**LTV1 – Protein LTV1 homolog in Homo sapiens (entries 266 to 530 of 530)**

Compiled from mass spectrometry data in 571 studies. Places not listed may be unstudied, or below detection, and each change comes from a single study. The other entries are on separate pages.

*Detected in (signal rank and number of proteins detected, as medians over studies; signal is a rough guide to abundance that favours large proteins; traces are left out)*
ME-1 cells [no. 3500 of 5800 (1 study)]
THP-1 macrophages [no. 3500 of 5500 (4 studies, 1900 to 3800)]
osteosarcoma cells [no. 3900 of 7100 (1 study)]
bone marrow plasma cells [no. 3600 of 5900 (1 study)]
kidney tubular epithelial cells [no. 4500 of 9200 (1 study)]
hESC-derived organoids [no. 4000 of 7200 (1 study)]
endothelial colony forming cells [no. 4300 of 8300 (1 study)]
U251 cells [no. 3800 of 6600 (2 studies, 3800 to 3900)]
lentoid bodies [no. 4400 of 8700 (1 study)]
HFFF-TERT fibroblasts (Homo sapiens with Human betaherpesvirus 5) [no. 3900 of 7000 (2 studies, 3700 to 4200)]
BT-549 cells [no. 4000 of 7200 (2 studies, 3800 to 4300)]
D283 Med cells [no. 4700 of 9600 (1 study)]
MCF7 and T47D cells [no. 4100 of 7400 (1 study)]
COR-L24 cells [no. 4400 of 8500 (1 study)]
brain endothelial cells [no. 4400 of 8500 (1 study)]
ERα-CALUX cells [no. 3300 of 4700 (1 study)]
iPSC-derived microglia [no. 3900 of 6500 (1 study)]
bladder cancer cell lines [no. 3400 of 4900 (1 study)]
JJN-3 cells [no. 4400 of 8400 (1 study)]
breast [no. 3700 of 5900 (1 study)]
SEM cells [no. 4400 of 8100 (1 study)]
kidney endothelial cells [no. 4500 of 8500 (1 study)]
NCI-H2030 cells [no. 3800 of 6200 (1 study)]
soleus muscle [no. 3700 of 5800 (1 study)]
KYSE-270 cells [no. 4400 of 8300 (1 study)]
KM12SM cells [no. 4000 of 6700 (1 study)]
CD8+ CAR-T cells [no. 3900 of 6400 (1 study)]
gastric cancer cell lines [no. 4300 of 7500 (1 study)]
K029A cells [no. 4000 of 6600 (1 study)]
aortic endothelial cells [no. 4600 of 8600 (1 study)]
Calu-3 cells [no. 4300 of 7400 (2 studies, 4200 to 4300)]
granulosa cells [no. 3700 of 5700 (1 study)]
bone marrow mesenchymal stromal cells [no. 3800 of 5800 (1 study)]
dermal fibroblasts [no. 4000 of 6400 (3 studies, 3400 to 4900)]
patient-derived tumoroids [no. 4100 of 6600 (1 study)]
T47D cells [no. 4000 of 6200 (2 studies, 3700 to 4200)]
colorectal cancer organoids [no. 4000 of 6300 (2 studies, 3900 to 4000)]
Calu-3 cells (Homo sapiens with Severe acute respiratory syndrome coronavirus 2) [no. 4300 of 7400 (3 studies, 4200 to 4700)]
mobilized peripheral blood CD34+ cells [no. 4600 of 8300 (1 study)]
A549-ACE2 cells (Homo sapiens with Severe acute respiratory syndrome-related coronavirus) [no. 3800 of 5700 (1 study)]
NCI-H660 cells [no. 4900 of 9500 (1 study)]
Ewing sarcoma cells [no. 4300 of 7300 (1 study)]
OV81.2 cells [no. 4300 of 7200 (1 study)]
A549 cells (Homo sapiens with Severe acute respiratory syndrome coronavirus 2) [no. 4000 of 6000 (2 studies, 3200 to 4700)]
pericytes (Homo sapiens with Severe acute respiratory syndrome coronavirus 2) [no. 4100 of 6500 (1 study)]
pericytes (Homo sapiens with Human immunodeficiency virus 1 with Severe acute respiratory syndrome coronavirus 2) [no. 4100 of 6500 (1 study)]
iPSC-derived cardiomyocytes [no. 4800 of 8600 (2 studies, 4200 to 5400)]
HFFF2 cells [no. 4200 of 6700 (1 study)]
H441 cells [no. 4500 of 7600 (1 study)]
lung endothelial cells [no. 4800 of 8500 (1 study)]
SW1990 cells [no. 4400 of 7000 (1 study)]
HFFF2 cells (Homo sapiens with Human betaherpesvirus 5) [no. 4400 of 6800 (1 study)]
choroid plexus organoids [no. 4300 of 6300 (1 study)]
DAOY cells [no. 4500 of 7000 (1 study)]
kidney [no. 4400 of 6400 (1 study)]
pericytes [no. 4500 of 6500 (1 study)]
OECM-1 cells [no. 4600 of 6700 (1 study)]
liver endothelial cells [no. 5200 of 8400 (1 study)]
induced neurons [no. 5100 of 7800 (2 studies, 3400 to 6800)]
cardiac endothelial cells [no. 5300 of 8400 (1 study)]
microglia [no. 5000 of 7200 (1 study)]
BT-20 cells [no. 5300 of 8100 (1 study)]
lung [no. 5900 of 9800 (2 studies, 5000 to 6800)]
Merkel cell carcinoma xenograft tumor (Homo sapiens with Mus musculus) [no. 6300 of 11000 (1 study)]
blood outgrowth endothelial cells [no. 5700 of 8300 (1 study)]
colorectal tumor [no. 6700 of 10000 (1 study)]

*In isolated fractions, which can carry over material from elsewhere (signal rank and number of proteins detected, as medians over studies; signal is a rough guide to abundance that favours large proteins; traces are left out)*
HEK293T cells, REEP5-positive ER membrane vesicles [no. 580 of 3700 (1 study)]
A549 cells, early endosomes (Homo sapiens with Influenza A virus) [no. 860 of 7400 (1 study)]
HEK293T cells, microsomes [no. 910 of 6400 (1 study)]
virions (Zaire ebolavirus with Homo sapiens) [no. 700 of 3300 (1 study)]
A549 cells, late endosomes (Homo sapiens with Influenza A virus) [no. 1100 of 7200 (1 study)]
Huh7 cells, cytoplasm [no. 1200 of 5700 (1 study)]
K562 cells, NP-40-soluble fraction [no. 1200 of 5400 (1 study)]
HEK293 cells, cytosol [no. 1000 of 3500 (1 study)]
NGP cells, plasma membrane [no. 1300 of 5500 (1 study)]
HEK293F cells, cytoplasm [no. 1400 of 5700 (1 study)]
fibroblasts, cytosol [no. 1500 of 6100 (1 study)]
fibroblasts, cytosol (Homo sapiens with Murine respirovirus) [no. 1500 of 5900 (1 study)]

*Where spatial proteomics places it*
cytosol [NCI-H1975 cells, NCI-H2009 cells, NCI-H727 cells]
proteasome [A549 cells]

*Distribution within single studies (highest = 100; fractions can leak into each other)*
HCC1187 cells 100, SK-BR-3 cells 94, BT-549 cells 90, HCC1954 cells 87, down to HCC70 cells 46
CAL-51 cells 100, HCC38 cells 86, MDA-MB-157 cells 67, SUM149PT cells 64, down to HCC1419 cells 51
embryonic stem cells 100, foreskin fibroblasts 68, embryoid bodies 48
U-937 cells 100, UT-7 cells 69, EOL-1 cells 64, KG-1 cells 58, down to HL-60 cells 20
A375 cells 100, RPMI-7951 cells 77, G-361 cells 49, SK-MEL-3 cells 45, down to SK-MEL-1 cells 41
ALL-PO cells 100, Jurkat cells 73, 697 cells 72, NALM-6 cells 68, down to COG-LL-402h cells 27
SU.86.86 cells 100, COR-L24 cells 76, KYSE-270 cells 69, TT cells 26
HEK293T cells 100, Jurkat cells 54, CAL-33 cells 33, SK-N-AS cells 21
HEK293T cells 100, HCT116 cells 78, RPE1 cells 53, U2OS cells 40
HLF cells 100, HepG2 cells 79, HLE cells 71, HuH-1 cells 65, down to Hep3B cells 31
K562 cells 100, A431 cells 89, BLM cells 84, SK-MEL-2 cells 73, down to MCF7 cells 30
PANC-1 cells 100, MIA PaCa-2 cells 60, SW1990 cells 34, HPAC cells 26, down to AsPC-1 cells 11
K562 cells 100, HEK293 cells 75, HepG2 cells 37, GAMG cells 37, down to LNCaP cells 11
HLF cells 100, HepG2 cells 80, HLE cells 72, HuH-1 cells 66, down to Hep3B cells 31
ES-2 cells 100, SK-OV-3 cells 56, NIH:OVCAR-3 cells 53, OVSAHO cells 50, down to KURAMOCHI cells 16
fractions of neural stem cells: cytosol 100, whole 89, nucleus 42
K562 cells 100, MOLM-16 cells 56, NOMO-1 cells 39

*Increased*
NS1 G184R vs NS1 G184 virus (F103/M106 background) — human A549 cells — 1.7-fold (n=6)
EBV infection (2 days) vs uninfected — primary B cells isolated from human peripheral blood and cultured — 3.2-fold (n=3)
EBV infection (4 days) vs uninfected — primary B cells isolated from human peripheral blood and cultured — 2.9-fold (n=3)
EBV infection (7 days) vs uninfected — primary B cells isolated from human peripheral blood and cultured — 2.8-fold (n=3)
EBV infection (14 days) vs uninfected — primary B cells isolated from human peripheral blood and cultured — 2.3-fold (n=3)
EBV infection (28 days) vs uninfected — primary B cells isolated from human peripheral blood and cultured — 2.3-fold (n=3)
TNFa-mix vs untreated — human Caco-2 cells — 2.7-fold (n=6)
heat shock vs control — crude chromatin fraction of human HEK293 cells — 3.1-fold (n=3)
heat shock followed by recovery vs control — crude chromatin fraction of human HEK293 cells — 3-fold (n=3)
AAV5 triple transfection (72 h) vs mock transfection — human FreeStyle 293-F (HEK293) suspension cells — 1.6-fold (n=3)
iPSC 201B7 vs parental dermal fibroblasts — human induced pluripotent stem cells 201B7 vs human dermal fibroblasts HDF1388 in culture — 2.7-fold (n=3)
passage 0 vs day 17 of differentiation — human induced pluripotent stem cells differentiated into keratinocytes in culture — 1.8-fold (n=5)
chronic BRAF-inhibitor resistant vs parental, both DMSO-treated — human K029A melanoma cells — 1.5-fold (n=3)
CDS2 knockout vs control sgRNA — human K562 leukemia cells — 1.8-fold (n=4)
stimulation (anti-CD3/CD28, IL-12, IL-18, 18 h) vs IL-2 only — IL-2 expanded human MAIT cells isolated from blood and cultured — 1.9-fold (n=4)
FGF2 (24 h) vs control — human MCF-7 breast cancer cells — 2.8-fold (n=3)
IGF1 supplementation vs none, day 1 of differentiation — primary human myotubes differentiated in culture from skeletal muscle myoblasts in serum-free medium — 1.7-fold (n=4)
IGF1 supplementation vs none, day 3 of differentiation — primary human myotubes differentiated in culture from skeletal muscle myoblasts in serum-free medium — 1.8-fold (n=4)
long-term zinc treatment vs untreated — human PC-3 prostate cancer cells — 1.9-fold (n=3)
12 h after enzymatic dissociation vs undissociated monolayer — human induced pluripotent stem cell-derived retinal pigment epithelium monolayers — 1.9-fold (n=3)
48 h after enzymatic dissociation vs undissociated monolayer — human induced pluripotent stem cell-derived retinal pigment epithelium monolayers — 1.7-fold (n=3)
VZV infection (48 h) vs uninfected — human SK-N-BE2 neuroblastoma cells — 2.3-fold (n=12)
VZV infection (22 h) vs uninfected — human SK-N-BE2 neuroblastoma cells — 1.9-fold (n=4)
VZV infection (30 h) vs uninfected — human SK-N-BE2 neuroblastoma cells — 2.2-fold (n=4)
chronic vs acute stimulation at day 6 — in vitro stimulated primary human T cells — 2.7-fold (n=3)
M2-like polarization (IL-4 + IL-13) vs M0 macrophages — PMA-differentiated human THP-1 macrophages — 1.6-fold (n=3)

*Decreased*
gefitinib (48 h) vs untreated, both with control siRNA — human A431 epidermoid carcinoma cells — 1.3-fold (n=3)
gefitinib (48 h) vs untreated, both with BCL6 siRNA — human A431 epidermoid carcinoma cells — 1.3-fold (n=3)
PR8 wild-type influenza A virus infection vs mock — human A549 cells — 1.5-fold (n=6)
PR8 virus with NS1 F103/M106 infection vs mock — human A549 cells — 2.2-fold (n=6)
doxycycline-induced EWSR1-FLI1 knockdown vs untreated — human A673 Ewing sarcoma cells with doxycycline-inducible EWSR1-FLI1 shRNA — 1.7-fold (n=3)
triple-negative breast tumor vs matched adjacent non-tumor tissue — surgically resected breast tissue from patients with triple-negative breast cancer — 5.5-fold (n=9)
cortical organoids (IDMA medium) vs undifferentiated iPSCs — 10-week cortical organoids differentiated from human induced pluripotent stem cells vs human induced pluripotent stem cells (UCLiOO017-A-1 line) — quantified only in iPSC (n=3)
Torin vs DMSO — cultured human cells (FamC set) — 1.6-fold (n=4)
Torin vs DMSO — cultured human cells (FamB set) — 1.5-fold (n=4)
14 days of differentiation (PBS) vs undifferentiated — human neural stem cells differentiated in culture for 14 days vs human neural stem cells in culture — 2.5-fold (n=3)
embryoid body differentiation vs undifferentiated stem cells — embryoid bodies differentiated from human H9 embryonic stem cells vs human H9 embryonic stem cells — 1.6-fold (n=3)
embryoid body differentiation vs undifferentiated stem cells — embryoid bodies differentiated from human HS980 embryonic stem cells vs human HS980 embryonic stem cells — 2.1-fold (n=3)
polychromatophilic stage vs late basophilic stage — FACS-sorted erythroid cells from in vitro differentiation of human CD34+ hematopoietic stem and progenitor cells — 1.7-fold (n=4)
orthochromatic stage vs polychromatophilic stage — FACS-sorted erythroid cells from in vitro differentiation of human CD34+ hematopoietic stem and progenitor cells — 2.6-fold (n=4)
doxycycline-induced EWSR1-FLI1 knockdown vs untreated — human EW-22 Ewing sarcoma cells with doxycycline-inducible EWSR1-FLI1 shRNA — 1.6-fold (n=3)
doxycycline-induced EWSR1-ERG knockdown vs untreated — human EW-3 Ewing sarcoma cells with doxycycline-inducible EWSR1-ERG shRNA — 1.8-fold (n=3)
invasive carcinoma vs FOXJ1-negative epithelium — laser-microdissected epithelial cells from human fallopian tube lesions and high-grade serous carcinoma — 2.1-fold (n=6)
YRDC knockdown vs control knockdown, both in high threonine medium — human GSC456 glioblastoma stem cells — 1.4-fold (n=4)
gefitinib-resistant HCC827/GR vs parental HCC827 — human HCC827 lung adenocarcinoma cells — 1.6-fold (n=3)
CSC-enriched spheroids in serum-free 3D culture vs adherent parental cells in serum-containing medium — human HCT116 colorectal cancer cells — 4.3-fold (n=3)
0.2 mM palmitic acid (24 h) vs BSA vehicle — human HCT15 colon cancer cells — 1.6-fold (n=6)
MRPS27 knockout vs wild type — human HEK293 cells — 3.6-fold (n=4)
MRPS31 knockout vs wild type — human HEK293 cells — 4-fold (n=4)
BI03058451 (1 µM, 24 h) vs DMSO — human HEK293 cells — 1.4-fold (n=3)
CC-885 (1 µM, 24 h) vs DMSO — human HEK293 cells — 1.4-fold (n=3)
hypoxia (1% O2, 1 week) vs normoxia (21% O2) — human HEK293 wild-type cells — 1.9-fold (n=3)
doxycycline-induced SPG7 E409Q vs uninduced (DMSO) — human HEK cells with inducible His-tagged SPG7 — 1.5-fold (n=5)
chronic heat stress 39 °C for 1 day vs 37 °C, Hsp90α knockout — human HEK293T cells — 1.6-fold (n=3)
chronic heat stress 39 °C for 4 days vs 37 °C, Hsp90α knockout — human HEK293T cells — 1.6-fold (n=3)
chronic heat stress 39 °C for 1 day vs 37 °C, Hsp90β knockout — human HEK293T cells — 2.2-fold (n=3)
chronic heat stress 39 °C for 4 days vs 37 °C, Hsp90β knockout — human HEK293T cells — 2-fold (n=3)
DMAC1 knockout vs wild type — human HEK293T cells — 1.6-fold (n=3)
10-fold excess cysteine vs complete medium (24 h) — human HEK293T cells — 1.6-fold (n=4)
14 days on 3D PDMS scaffolds vs day 0 — CD34-positive hematopoietic stem cells from mobilized peripheral blood of healthy donors, expanded in vitro — 1.8-fold (n=4)
day 11 vs day 7 of culture — human hematopoietic stem cells cultured ex vivo — 3.2-fold (n=4)
narciclasine (24 h) vs DMSO — human HMC3 microglial cells — 1.8-fold (n=3)
Torin2 (24 h) vs DMSO — human HMC3 microglial cells — 1.7-fold (n=3)
PHD2 and GSTP1 double knockout vs control — human HT29 colorectal cancer cells — 1.7-fold (n=3)
day 7 vs day 0 of differentiation — human imBMEP-A immortalized bone marrow erythroid progenitor cells — 4.8-fold (n=8)
Inflachromene (5 days) vs untreated — proliferative early-passage human IMR90 lung fibroblasts — 1.5-fold (n=3)
serum starvation (0.01% FBS, 1 day) vs complete medium — proliferative early-passage human IMR90 lung fibroblasts — 1.6-fold (n=3)
induced hepatocytes vs iPSCs, both control — induced hepatocytes differentiated from human iPSCs in culture vs human induced pluripotent stem cells — quantified only in iPSC control (n=5)
Ngn2-induced neurons (18 days) vs hiPSCs — human hiPSC-derived Ngn2-induced neurons vs human hiPSCs — 11-fold (n=2)
day 1 vs day 0 of neuronal differentiation — H9 human embryonic stem cells differentiating into induced neurons by NGN2 induction — 1.4-fold (n=2)
day 2 vs day 0 of neuronal differentiation — H9 human embryonic stem cells differentiating into induced neurons by NGN2 induction — 2.2-fold (n=2)
day 4 vs day 0 of neuronal differentiation — H9 human embryonic stem cells differentiating into induced neurons by NGN2 induction — 1.7-fold (n=2)
day 6 vs day 0 of neuronal differentiation — H9 human embryonic stem cells differentiating into induced neurons by NGN2 induction — 1.7-fold (n=2); this study has 3 more such comparisons
day 7 of neuronal induction vs undifferentiated iPSCs — human iPSC-derived cells carrying doxycycline-inducible NGN2, cultured feeder-free — 8.4-fold (n=3)
day 14 of neuronal induction vs undifferentiated iPSCs — human iPSC-derived cells carrying doxycycline-inducible NGN2, cultured feeder-free — 6-fold (n=3)
day 60 vs day 5 of maturation, wild type — human iPSC-derived cardiomyocytes — 4.7-fold (n=3)
day 60 vs day 5 of maturation, cTnC D65A mutant — human iPSC-derived cardiomyocytes — quantified only in D65A day 5 (n=3)
iPSC-derived endothelial cells (day 21) vs undifferentiated iPSCs — human iPSC-derived endothelial cells vs human induced pluripotent stem cells — 3-fold (n=3)
day 17 of differentiation vs day 0 — human induced pluripotent stem cells differentiated into keratinocytes in culture — 3.9-fold (n=5)
day 3 of neuronal differentiation vs undifferentiated iPSCs — human KOLF2.1J iPSCs differentiated into neurons in culture — 1.7-fold (n=5)
day 7 of neuronal differentiation vs undifferentiated iPSCs — human KOLF2.1J iPSCs differentiated into neurons in culture — 4.2-fold (n=5)
day 10 of neuronal differentiation vs undifferentiated iPSCs — human KOLF2.1J iPSCs differentiated into neurons in culture — 5.4-fold (n=5)
day 14 of neuronal differentiation vs undifferentiated iPSCs — human KOLF2.1J iPSCs differentiated into neurons in culture — 6.6-fold (n=5); this study has 2 more such comparisons
day 3 vs day 0 of doxycycline-induced NGN3 differentiation — human NGN3-inducible iPSC-derived neurons (NGN3m line) differentiated in culture — 1.9-fold (n=3)
day 5 vs day 0 of doxycycline-induced NGN3 differentiation — human NGN3-inducible iPSC-derived neurons (NGN3m line) differentiated in culture — 4.2-fold (n=3)
day 5 vs day 3 of doxycycline-induced NGN3 differentiation — human NGN3-inducible iPSC-derived neurons (NGN3m line) differentiated in culture — 2.2-fold (n=3)
day 7 of differentiation vs day 0 iPSCs — human Ff-I01 iPSCs differentiated into hepatocyte-like cells in 2D culture — 2.2-fold (n=3)
day 9 of differentiation vs day 0 iPSCs — human Ff-I01 iPSCs differentiated into hepatocyte-like cells in 2D culture — 2.5-fold (n=3)
day 11 of differentiation vs day 0 iPSCs — human Ff-I01 iPSCs differentiated into hepatocyte-like cells in 2D culture — 2.6-fold (n=3)
day 13 of differentiation vs day 0 iPSCs — human Ff-I01 iPSCs differentiated into hepatocyte-like cells in 2D culture — 3.9-fold (n=3); this study has 2 more such comparisons
PMA vs untreated, in SNORD127-inactivated cells — human K562 cells with SNORD127 gene inactivated — 3-fold (n=3)
PMA vs untreated, in SNORD98-inactivated cells — human K562 cells with SNORD98 gene inactivated — 2.6-fold (n=4)
PMA vs untreated, in SNORD91A-inactivated cells — human K562 cells with SNORD91A gene inactivated — 2.5-fold (n=4)
imatinib-resistant ImR vs parental K562, both drug-free — human K562 chronic myeloid leukemia cells and their imatinib-resistant derivative ImR — 1.5-fold (n=4)
LIN28A overexpression vs empty vector — human K562 cells stably transduced with a lentiviral vector — 1.3-fold (n=3)
differentiation day 1 (24 h) vs proliferating myoblasts (day -1) — immortalized human KM155C25 skeletal muscle satellite cells — 1.3-fold (n=3)
differentiation day 3 (72 h) vs proliferating myoblasts (day -1) — immortalized human KM155C25 skeletal muscle satellite cells — 1.3-fold (n=3)
differentiation day 4 (96 h) vs proliferating myoblasts (day -1) — immortalized human KM155C25 skeletal muscle satellite cells — 1.4-fold (n=3)
10 nM R1881 vs ethanol vehicle — human LNCaP cells grown in charcoal-stripped serum medium — 2.1-fold (n=3)
compound T (48 h) vs DMSO — human LNCaP cells — 1.5-fold (n=3)
day 15 of differentiation vs day 0, wild type — human LUHMES cells differentiated towards neurons in culture — 6.6-fold (n=3)
long-term estrogen-deprived (LTED) cells in their own estrogen-free medium vs parental cells in normal medium — human MCF7 breast cancer cells — 1.9-fold (n=3)
long-term estrogen deprivation vs parental regular medium — human MCF7 breast cancer cells — 2.5-fold (n=3)
cisplatin-resistant vs cisplatin-sensitive — human MDA-MB-231 triple-negative breast cancer cells — 1.7-fold (n=3)
cisplatin-resistant vs cisplatin-sensitive — human MDA-MB-231 triple-negative breast cancer cells — 1.9-fold (n=3)
palbociclib (7 days) vs DMSO, in serum-containing medium — human MDA-MB-231 breast cancer cells — 2.3-fold (n=2)
palbociclib (7 days) vs DMSO, serum-free medium for the last 24 h — human MDA-MB-231 breast cancer cells — 1.8-fold (n=3)
BMH-21 (18 h) vs untreated — human MDA-MB-231 breast cancer cells — 1.8-fold (n=5)
dexamethasone plus spironolactone 10 µM vs solvent control — human MM1.S multiple myeloma cells — 1.8-fold (n=4)
dexamethasone plus spironolactone 10 µM vs dexamethasone alone — human MM1.S multiple myeloma cells — 1.5-fold (n=4)
E14 (1 µM, 18 h) vs DMSO — human MM.1S multiple myeloma cells — 1.5-fold (n=4)
100 nM crenolanib vs DMSO control — human MOLM-14 acute myeloid leukemia cells — 2.2-fold (n=3)
crenolanib plus HPI-1 combination vs DMSO control — human MOLM-14 acute myeloid leukemia cells — 1.4-fold (n=3)
day 10 vs day 1 of differentiation, with IGF1 — primary human myotubes differentiated in culture from skeletal muscle myoblasts in serum-free medium — 1.7-fold (n=4)
5 uM brequinar (24 h) vs DMSO — human PaTu-8902 pancreatic cancer cells — 2-fold (n=3)
500 nM brequinar (7 days) vs DMSO — human PaTu-8902 pancreatic cancer cells — 2.4-fold (n=3)
5 uM brequinar (7 days) vs DMSO — human PaTu-8902 pancreatic cancer cells — 2.8-fold (n=3)
500 nM brequinar (24 h) vs DMSO — human PaTu-8988T pancreatic cancer cells — 1.4-fold (n=3)
5 uM brequinar (24 h) vs DMSO — human PaTu-8988T pancreatic cancer cells — 2.6-fold (n=3)
doxycycline-induced EWSR1-FLI1 knockdown vs untreated — human RD-ES Ewing sarcoma cells with doxycycline-inducible EWSR1-FLI1 shRNA — 1.6-fold (n=3)
day 3 vs day 0 of neuronal induction, 2D culture — human ReNcell neural stem cells differentiated into neurons — 2.2-fold (n=2)
day 8 vs day 0 of neuronal induction, 2D culture — human ReNcell neural stem cells differentiated into neurons — 2.6-fold (n=2)
day 18 vs day 0 of neuronal induction, 2D culture — human ReNcell neural stem cells differentiated into neurons — 2.5-fold (n=2)
day 3 vs day 0 of neuronal induction, 3D culture — human ReNcell neural stem cells differentiated into neurons — 2.7-fold (n=2); this study has 2 more such comparisons
CTCF degradation by IAA (48 h) vs untreated — human SEM B-cell acute lymphoblastic leukemia cells carrying an auxin-inducible degron on CTCF — 1.4-fold (n=3)
10 µM TBBPA vs DMSO (4 days) — in vitro differentiated human SGBS adipocytes — 1.5-fold (n=4)
10 µM TCBPA vs DMSO (4 days) — in vitro differentiated human SGBS adipocytes — 1.5-fold (n=4)
10 µM TBBPA vs DMSO (8 days) — in vitro differentiated human SGBS adipocytes — 1.6-fold (n=4)
differentiated vs undifferentiated, wild type — human SH-SY5Y neuroblastoma cells — 1.6-fold (n=3)
retinoic acid in 10% FBS for 6 days vs undifferentiated — human SH-SY5Y neuroblastoma cells — 3-fold (n=3)
retinoic acid then retinoic acid plus TPA in 10% FBS for 6 days vs undifferentiated — human SH-SY5Y neuroblastoma cells — 2.9-fold (n=3)
retinoic acid in 3% FBS for 6 days vs undifferentiated — human SH-SY5Y neuroblastoma cells — 2-fold (n=3)
retinoic acid then retinoic acid plus TPA in 3% FBS for 6 days vs undifferentiated — human SH-SY5Y neuroblastoma cells — 2.6-fold (n=3)
differentiation for 10 days vs undifferentiated, wild type — human SH-SY5Y neuroblastoma cells — 1.7-fold (n=3)
8 days vs 0 min of differentiation — human pluripotent stem cells differentiating into cerebral organoids — 1.4-fold (n=4)
FB23-2 (8 µM, 24 h) vs DMSO — patient-derived SU-DIPGXIII diffuse midline glioma cells — quantified only in DMSO control (n=3)
MZ1-resistant vs parental — human SUM159 breast cancer cells — 1.9-fold (n=4)
hypoxia vs normoxia, both at pH 7.4 — human SW1222 colorectal cancer cells — 2.6-fold (n=3)
hypoxia vs normoxia, both at pH 6.4 — human SW1222 colorectal cancer cells — 3.4-fold (n=3)
acidic pH 6.4 vs pH 7.4, both in hypoxia — human SW1222 colorectal cancer cells — 1.6-fold (n=3)
SW620 vs SW480 cells — human SW620 colorectal adenocarcinoma cells vs human SW480 colorectal adenocarcinoma cells — 1.5-fold (n=3)
20 nm ammonium gold nanoparticles (15 µg/mL, 24 h) vs untreated — undifferentiated human THP-1 monocytic cells — 2.8-fold (n=3)
Semliki Forest virus infection vs mock — human THP-1 cells — 2.4-fold (n=4)
PMA-differentiated M0 macrophages vs undifferentiated THP-1 monocytes — PMA-differentiated human THP-1 macrophages vs human THP-1 cells — 3.7-fold (n=3)
2% DMSO vs N2B27 medium without DMSO — human naive pluripotent stem cells differentiated in 2D culture toward trophectoderm — 1.8-fold
DON vs untreated — human U1 promonocytic cells latently infected with HIV-1 — 2.1-fold (n=3)
DON plus prostratin vs untreated — human U1 promonocytic cells latently infected with HIV-1 — 2.2-fold (n=3)
DON vs untreated — human U937 promonocytic cells — 3.3-fold (n=3)
DON plus prostratin vs untreated — human U937 promonocytic cells — 3.3-fold (n=3)
aging vs control — human WI-38 fibroblast cells — 3.3-fold

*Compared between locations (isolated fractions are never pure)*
nucleus vs cytosol, resting cells — Homo sapiens CD4+ T cells — 1.7-fold lower (n=3)
membrane/organelle fraction vs cytosol, resting cells — Homo sapiens CD4+ T cells — 2.1-fold lower (n=3)
nucleus vs cytoplasm in mock-infected cells — Homo sapiens cultured cells — 6.7-fold lower (n=4)
fibroblasts vs iPSCs — Homo sapiens — 1.4-fold lower (n=3)
foreskin fibroblasts vs H9 embryonic stem cells — Homo sapiens — 1.5-fold lower (n=3)
foreskin fibroblasts vs HS980 embryonic stem cells — Homo sapiens — 1.4-fold lower (n=3)
microsomes vs cell lysate — human HEK293T cells expressing cleavable epitope-tagged REEP5 — 1.4-fold higher (n=3)
microsomes vs cell lysate — human HEK293T cells expressing cleavable epitope-tagged SEC61b — 1.4-fold higher (n=3)
nucleus vs whole cell input — human neural stem cells — 1.9-fold lower (n=4)
nucleus vs cytosol — human neural stem cells — 2.2-fold lower (n=4)

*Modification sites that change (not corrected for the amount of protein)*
K453 acetylation (Q96GA3): HDAC3 knockout with catalytically inactive HDAC3 vs wild type — human HAP1 cells — 1.3-fold higher (n=3)
S17 phosphorylation (Q96GA3): 10% serum (10 min) vs untreated — human DLD-1 cells — 4.9-fold higher (n=4)
S17 phosphorylation (Q96GA3): DYRK1A(WT)-SFB overexpression vs parental — human RPE-1 retinal pigment epithelial cells — 2-fold lower (n=4)
S17 phosphorylation (Q96GA3): kinase-dead DYRK1A(K188R)-SFB vs wild-type DYRK1A-SFB overexpression — human RPE-1 retinal pigment epithelial cells — 1.7-fold higher (n=4)
S331 phosphorylation (Q96GA3): 2 µM rosiglitazone vs solvent control — differentiated human SGBS adipocytes at day 12 — 2.3-fold higher (n=4)
Y301 phosphotyrosine (Q96GA3): BTK L528W vs wild-type BTK, both DMSO-treated — human TMD8 lymphoma cells expressing BTK — 1.4-fold higher (n=2)
Y301 phosphotyrosine (Q96GA3): pirtobrutinib vs DMSO in wild-type BTK cells — human TMD8 lymphoma cells expressing BTK — 1.7-fold higher (n=2)
Y301 phosphotyrosine (Q96GA3): pirtobrutinib vs DMSO in BTK L528W cells — human TMD8 lymphoma cells expressing BTK — 1.4-fold higher (n=3)